## Detergent-insoluble RNA-binding proteins, tau and amyloid beta in human dorsolateral prefrontal cortex: Alzheimer's disease versus controls

The sarkosyl-insoluble fraction of post-mortem dorsolateral prefrontal cortex was compared between people with neuropathologically confirmed Alzheimer's disease and controls matched as closely as possible for age, sex and post-mortem interval. A targeted mass spectrometry panel measured several hundred RNA-binding proteins, together with tau, APP and amyloid-beta peptides. The insoluble fraction is where aggregated proteins such as plaque amyloid and tangle tau collect.

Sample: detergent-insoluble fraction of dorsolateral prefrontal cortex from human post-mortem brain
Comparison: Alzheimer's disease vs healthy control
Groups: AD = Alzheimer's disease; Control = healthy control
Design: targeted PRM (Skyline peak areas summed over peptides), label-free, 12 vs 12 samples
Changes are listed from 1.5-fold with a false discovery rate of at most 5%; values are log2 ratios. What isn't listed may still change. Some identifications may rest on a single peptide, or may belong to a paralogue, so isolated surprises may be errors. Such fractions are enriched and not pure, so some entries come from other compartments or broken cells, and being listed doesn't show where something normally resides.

Of 390 proteins tested, 15 were higher and 3 lower in “AD” than in “Control”.

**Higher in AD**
Symbol,Name,Log2 fold change,Consistent replicates
ABETA38,,+7.4,12/12
ABETA40,,+7.3,12/12
ABETA42,,+7.2,12/12
MAPT,Microtubule-associated protein tau,+4.9,12/12
SNRNP70,U1 small nuclear ribonucleoprotein 70 kDa,+3.1,12/12
SNRPA,U1 small nuclear ribonucleoprotein A,+2.5,12/12
SNRPG,Small nuclear ribonucleoprotein G,+1.8,12/12
SNRPD1,Small nuclear ribonucleoprotein Sm D1,+1.7,12/12
SNRPN,Small nuclear ribonucleoprotein-associated protein N,+1.7,12/12
SNRPD2,Small nuclear ribonucleoprotein Sm D2,+1.4,12/12
SNRPD3,Small nuclear ribonucleoprotein Sm D3,+1.2,12/12
SNRPE,Small nuclear ribonucleoprotein E,+1.2,11/12
LUC7L,Putative RNA-binding protein Luc7-like 1,+1.1,12/12
DDX23,Probable ATP-dependent RNA helicase DDX23,+0.9,12/12
LUC7L3,Luc7-like protein 3,+0.7,12/12

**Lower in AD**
Gene,Name,Log2 fold change,Consistent replicates
DAP3,Small ribosomal subunit protein mS29,-1.0,11/12
POLRMT,"DNA-directed RNA polymerase, mitochondrial",-1.0,10/12
MRPS36,,-1.0,11/12

Amyloid-beta peptides and tau, the cores of plaques and tangles, are strongly enriched in the insoluble fraction in Alzheimer's disease. They are accompanied by U1 snRNP components (U1-70K, U1A, SNRPN and the Sm proteins) and by LUC7L, LUC7L3 and DDX23, splicing-related proteins that resemble U1-70K in carrying basic-acidic repeat regions. The few lower proteins are mitochondrial ribosome and transcription components; because only insoluble material was measured, these differences reflect aggregation or solubility rather than total tissue levels.